# Macaca mulatta HAPLN1 Hyaluronan and proteoglycan link protein 1

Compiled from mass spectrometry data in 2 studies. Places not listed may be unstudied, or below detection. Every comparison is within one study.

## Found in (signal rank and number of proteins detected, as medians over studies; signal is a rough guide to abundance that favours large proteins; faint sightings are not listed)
• aortic arch  no. 49 of 4800 (1 study)
• carotid artery  no. 91 of 4500 (1 study)
• femoral artery  no. 230 of 3500 (1 study)
• hippocampus  no. 340 of 5800 (1 study)
• supramarginal gyrus  no. 370 of 6200 (1 study)
• superior temporal gyrus  no. 410 of 6000 (1 study)
• frontal pole  no. 450 of 6000 (1 study)

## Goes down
• gestation day 110 vs day 85 — albumin-depleted amniotic fluid from pregnant rhesus macaques — 1.7× (n=7)
• gestation day 135 vs day 85 — albumin-depleted amniotic fluid from pregnant rhesus macaques — 2× (n=7)